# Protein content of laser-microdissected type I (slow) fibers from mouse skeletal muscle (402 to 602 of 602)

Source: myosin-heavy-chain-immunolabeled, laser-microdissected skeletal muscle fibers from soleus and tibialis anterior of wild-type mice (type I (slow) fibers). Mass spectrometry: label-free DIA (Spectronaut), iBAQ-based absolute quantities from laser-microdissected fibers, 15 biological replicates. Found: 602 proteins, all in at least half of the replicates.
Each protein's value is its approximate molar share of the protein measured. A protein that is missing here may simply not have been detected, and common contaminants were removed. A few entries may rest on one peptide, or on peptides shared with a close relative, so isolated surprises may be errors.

Dynll2 [Q9D0M5]: 51 ppm; Timm50 [Q9D880]: 51 ppm; Rps20 [P60867]: 51 ppm; Coro6 [B9EIZ7]: 51 ppm, found in 11 of 15; Pdk2 [Q9JK42]: 51 ppm, found in 14 of 15; Acad9 [Q8JZN5]: 51 ppm; Ywhag [P61982]: 50 ppm, found in 14 of 15; Npepps [Q11011]: 50 ppm; Rplp1 [P47955]: 50 ppm; Hnrnpu [Q8VEK3]: 50 ppm; Psmc1 [P62192]: 49 ppm; Cav1 [P49817]: 49 ppm, found in 14 of 15; Atad3a [Q925I1]: 49 ppm; Sod2 [P09671]: 48 ppm; Fga [E9PV24]: 48 ppm; Hspb7 [P35385]: 47 ppm; Psmd3 [P14685]: 47 ppm; Rpl22 [P67984]: 47 ppm, found in 12 of 15; Apoa1 [Q00623]: 46 ppm, found in 13 of 15; Eci1 [P42125]: 46 ppm; Pura [P42669]: 45 ppm; Psma6 [Q9QUM9]: 45 ppm, found in 14 of 15; Ppp2r1a [Q76MZ3]: 45 ppm, found in 11 of 15; Psmd6 [Q99JI4]: 45 ppm; Canx [P35564]: 43 ppm; Slc16a1 [P53986]: 43 ppm; Cyb5b [Q9CQX2]: 43 ppm, found in 13 of 15; Pgam2 [O70250]: 42 ppm; Hspd1 [P63038]: 42 ppm, found in 14 of 15; Cyb5r1 [Q9DB73]: 42 ppm.
Psmd2 [Q8VDM4]: 39 ppm; Actr1a [P61164]: 39 ppm; Tmed10 [Q9D1D4]: 38 ppm; Mavs [Q8VCF0]: 38 ppm; Hrc [G5E8J6]: 38 ppm, found in 11 of 15; Fyco1 [Q8VDC1]: 38 ppm, found in 14 of 15; Predicted gene 17087 (V9GXQ2): 38 ppm; Tmem126a [Q9D8Y1]: 37 ppm; Rpl23 [P62830]: 37 ppm; Rpl24 [Q8BP67]: 37 ppm, found in 13 of 15; Psmb5 [O55234]: 37 ppm; Eef1a2 [P62631]: 36 ppm; Nipsnap2 [O55126]: 36 ppm, found in 12 of 15; Hspa12b [Q9CZJ2]: 36 ppm, found in 13 of 15; Cpa3 [P15089]: 36 ppm, found in 12 of 15; Tmem38b [Q9DAV9]: 36 ppm; Nefl [P08551]: 35 ppm, found in 9 of 15; Fgb [Q8K0E8]: 35 ppm, found in 14 of 15; Scn4b [Q7M729]: 35 ppm; Lmo7 [F6VG99]: 34 ppm; Hadh [Q61425]: 34 ppm, found in 14 of 15; Rpl15 [Q9CZM2]: 34 ppm, found in 11 of 15; Sgcb [P82349]: 34 ppm; Atl2 [Q6PA06]: 34 ppm; Tcp1 [P11983]: 34 ppm, found in 13 of 15; Rab11b [P46638]: 33 ppm, found in 14 of 15; Psma7 [Q9Z2U0]: 33 ppm, found in 13 of 15; Phkg1 [P07934]: 33 ppm, found in 13 of 15; Mfn1 [Q811U4]: 33 ppm; Hspa2 [P17156]: 32 ppm.
Acetyl-CoA acetyltransferase, mitochondrial (EC 2.3.1.9) (Acetoacetyl-CoA thiolase) (Q8QZType): 32 ppm, found in 14 of 15; Gsto1 [O09131]: 30 ppm, found in 13 of 15; Psmb6 [Q60692]: 30 ppm, found in 14 of 15; Jup [Q02257]: 30 ppm, found in 9 of 15; Pgm1 [Q9D0F9]: 30 ppm; Mtnd4 [P03911]: 29 ppm; Psma4 [Q9R1P0]: 29 ppm, found in 14 of 15; Psma3 [O70435]: 29 ppm; Prdx5 [P99029]: 29 ppm; Uso1 [Q9Z1Z0]: 29 ppm, found in 12 of 15; Rhoc [Q62159]: 29 ppm, found in 10 of 15; Stac3 [Q8BZ71]: 28 ppm, found in 13 of 15; Gnai2 [P08752]: 27 ppm; Itga7 [G3X9Q1]: 27 ppm, found in 12 of 15; Slc16a3 [P57787]: 27 ppm, found in 12 of 15; Tomm22 [Q9CPQ3]: 26 ppm; Pgk1 [P09411]: 26 ppm, found in 14 of 15; Rpl8 [P62918]: 26 ppm; Psmd14 [O35593]: 26 ppm; Pdlim1 [O70400]: 26 ppm, found in 14 of 15; Dync1li1 [Q8R1Q8]: 25 ppm; Slc4a1 [P04919]: 25 ppm; Gatd3 [Q9D172]: 25 ppm, found in 8 of 15; Uncharacterized protein C4orf54 homolog (E0CYV9): 24 ppm; Maob [Q8BW75]: 24 ppm; Rars1 [Q9D0I9]: 24 ppm; Capn1 [O35350]: 24 ppm; Lpl [P11152]: 24 ppm, found in 14 of 15; Cct7 [P80313]: 24 ppm, found in 14 of 15; Nceh1 [Q8BLF1]: 24 ppm.
Iars1 [Q8BU30]: 24 ppm; Psmb1 [O09061]: 23 ppm, found in 9 of 15; Rab1b [Q9D1G1]: 23 ppm; Psmc5 [P62196]: 23 ppm; Pgrmc2 [Q80UU9]: 23 ppm; Cct8 [P42932]: 22 ppm, found in 14 of 15; Trdn [E9Q9K5]: 22 ppm; Mcur1 [Q9CXD6]: 21 ppm, found in 12 of 15; Ppp1cb [P62141]: 21 ppm, found in 11 of 15; Taco1 [Q8K0Z7]: 20 ppm, found in 10 of 15; Ddx3y [Q62095]: 19 ppm; Uba1 [Q02053]: 19 ppm, found in 14 of 15; Aldh2 [P47738]: 19 ppm, found in 8 of 15; Echs1 [Q8BH95]: 19 ppm, found in 13 of 15; Anxa1 [P10107]: 18 ppm, found in 8 of 15; Rpl32 [P62911]: 18 ppm; Dnajb4 [Q9D832]: 18 ppm; Prdx2 [Q61171]: 18 ppm; Pex14 [Q9R0A0]: 18 ppm; C1qbp [Q8R5L1]: 17 ppm, found in 14 of 15; Jph1 [Q9ET80]: 17 ppm, found in 8 of 15; Ehd2 [Q8BH64]: 17 ppm, found in 13 of 15; Abhd16a [Q9Z1Q2]: 17 ppm; Arpc4 [P59999]: 17 ppm; Rps10 [P63325]: 17 ppm, found in 14 of 15; Nexn [A0A0G2JDY6]: 16 ppm, found in 8 of 15; Xirp2 [Q4U4S6]: 16 ppm, found in 14 of 15; Iars2 [Q8BIJ6]: 16 ppm, found in 14 of 15; Ppp1r3a [Q99MR9]: 15 ppm, found in 12 of 15; Hnrnph1 [O35737]: 15 ppm, found in 11 of 15.
Acads [Q07417]: 15 ppm, found in 9 of 15; Fh [P97807]: 15 ppm, found in 10 of 15; Psmb2 [Q9R1P3]: 15 ppm; Eif3a [P23116]: 15 ppm, found in 12 of 15; P4hb [P09103]: 14 ppm, found in 13 of 15; Banf1 [O54962]: 14 ppm, found in 14 of 15; Nme1nme2 [E9PZF0]: 14 ppm; Skp1 [Q9WTX5]: 13 ppm, found in 10 of 15; Psma5 [Q9Z2U1]: 13 ppm, found in 12 of 15; Perm1 [Q149B8]: 13 ppm, found in 13 of 15; Eif3b [Q8JZQ9]: 13 ppm, found in 14 of 15; Cat [P24270]: 13 ppm, found in 13 of 15; Pcyox1 [Q9CQF9]: 12 ppm, found in 14 of 15; Emc2 [Q9CRD2]: 12 ppm, found in 13 of 15; Strn3 [B2RQS1]: 12 ppm, found in 11 of 15; Nomo1 [Q6GQT9]: 12 ppm, found in 12 of 15; Lamp2 [P17047]: 12 ppm, found in 14 of 15; Thbs4 [Q9Z1T2]: 12 ppm, found in 11 of 15; Pam16 [Q9CQV1]: 12 ppm, found in 14 of 15; Beta-taxilin (Muscle-derived protein 77) (Q8VBType): 11 ppm, found in 12 of 15; Fth1 [P09528]: 11 ppm, found in 11 of 15; Lama5 [Q61001]: 11 ppm, found in 11 of 15; Rab10 [P61027]: 11 ppm, found in 14 of 15; Cilp2 [D3Z7H8]: 11 ppm, found in 8 of 15; Predicted gene 20425 (E9Q035): 11 ppm; Sdr39u1 [Q5M8N4]: 10 ppm, found in 8 of 15; Tubb2a [Q7TMM9]: 10 ppm, found in 8 of 15; Decr1 [Q9CQ62]: 10 ppm, found in 12 of 15; Smpd2 [O70572]: 9.9 ppm; Synj2bp [Q9D6K5]: 9.9 ppm, found in 12 of 15.
Ddx1 [Q91VR5]: 9.9 ppm, found in 14 of 15; Ptcd3 [Q14C51]: 9.5 ppm, found in 14 of 15; Cycs [P62897]: 9.2 ppm; Adck1 [Q9D0L4]: 9 ppm, found in 13 of 15; Card19 [Q9D1I2]: 8.9 ppm, found in 14 of 15; Mrpl4 [Q9DCU6]: 8.5 ppm, found in 14 of 15; Asb2 [Q8K0L0]: 8.5 ppm, found in 13 of 15; Cct5 [P80316]: 8.5 ppm; Mospd1 [Q8VEL0]: 8.4 ppm, found in 14 of 15; Rala [P63321]: 8.3 ppm, found in 13 of 15; Psmb3 [Q9R1P1]: 8.1 ppm, found in 12 of 15; Prdx3 [P20108]: 7.9 ppm, found in 14 of 15; Mrps34 [Q9JIK9]: 7.6 ppm; Eif3l [Q8QZY1]: 7.5 ppm, found in 13 of 15; Pon3 [Q62087]: 7.4 ppm, found in 12 of 15; Mrpl21 [Q9D1N9]: 7.3 ppm, found in 11 of 15; Rdx [P26043]: 7.1 ppm, found in 12 of 15; Aimp2 [Q8R010]: 6.9 ppm, found in 14 of 15; Tor1aip1 [Q921T2]: 6.7 ppm, found in 10 of 15; Esyt1 [Q3U7R1]: 6.5 ppm; Hsp90aa1 [P07901]: 6.3 ppm, found in 11 of 15; Anxa5 [P48036]: 6.2 ppm, found in 10 of 15; Ptges2 [Q8BWM0]: 6 ppm, found in 14 of 15; Tapt1 [Q4VBD2]: 5.9 ppm, found in 9 of 15; RTRAF [Q9CQE8]: 5.9 ppm, found in 8 of 15; Tf [Q921I1]: 5.6 ppm, found in 8 of 15; Mfn2 [Q80U63]: 5.5 ppm, found in 14 of 15; Bcl2l13 [P59017]: 5.4 ppm, found in 12 of 15; Ptrh2 [Q8R2Y8]: 5.3 ppm; Sypl1 [O09117]: 5.2 ppm, found in 14 of 15.
Matr3 [Q8K310]: 5.1 ppm, found in 13 of 15; Lonp1 [Q8CGK3]: 4.7 ppm, found in 13 of 15; Ap2a1 [P17426]: 4.5 ppm, found in 12 of 15; Ank1 [G3UXF4]: 4.4 ppm, found in 10 of 15; Stoml2 [Q99JB2]: 4.4 ppm, found in 10 of 15; Purb [O35295]: 4.2 ppm, found in 10 of 15; Psma2 [P49722]: 4.1 ppm, found in 11 of 15; Tars1 [Q9D0R2]: 4 ppm, found in 11 of 15; Mrps7 [Q80X85]: 4 ppm, found in 13 of 15; Tars3 [Q8BLY2]: 4 ppm, found in 12 of 15; Agk [Q9ESW4]: 3.8 ppm; Ubr4 [A2AN08]: 3.5 ppm, found in 10 of 15; Eif3c [Q8R1B4]: 3.2 ppm, found in 14 of 15; Ecpas [Q6PDI5]: 2.7 ppm, found in 11 of 15; Mrps27 [Q8BK72]: 2.7 ppm, found in 12 of 15; Mrps9 [Q9D7N3]: 2.6 ppm, found in 8 of 15; Pdk1 [Q8BFP9]: 2.5 ppm, found in 8 of 15; Myo18a [E9PUR2]: 2.4 ppm, found in 12 of 15; Rps17 [P63276]: 2 ppm, found in 11 of 15; Cfl2 [P45591]: 0.66 ppm, found in 8 of 15; Gpam [Q61586]: 0.58 ppm, found in 8 of 15.